Title: BV898_09249 (Adenine phosphoribosyltransferase) in Hypsibius exemplaris

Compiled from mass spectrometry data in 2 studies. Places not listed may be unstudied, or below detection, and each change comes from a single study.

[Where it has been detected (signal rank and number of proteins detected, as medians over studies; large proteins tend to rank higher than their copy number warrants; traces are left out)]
whole organism  no. 820 of 2700 (1 study)
whole body  no. 890 of 2000 (1 study)

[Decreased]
500 Gy gamma irradiation with 18 h recovery vs untreated [whole adult Hypsibius exemplaris tardigrades]: 2.5× (n=3)